atp1b3, Sodium/potassium-transporting ATPase subunit beta in Xenopus tropicalis

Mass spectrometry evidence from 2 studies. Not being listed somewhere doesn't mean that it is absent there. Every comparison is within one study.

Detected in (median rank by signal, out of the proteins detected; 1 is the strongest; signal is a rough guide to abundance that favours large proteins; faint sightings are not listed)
• toe tip | no. 520 of 2300 (1 study)
• back skin | no. 620 of 2100 (1 study)
• embryo | no. 870 of 1900 (1 study)

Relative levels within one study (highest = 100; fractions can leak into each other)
• toe tip 100, back skin 70, toe tip with claw 10

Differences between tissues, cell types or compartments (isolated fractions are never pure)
• Xenopus tropicalis | clawed inner toe tips vs back skin | 6.9-fold lower (n=3)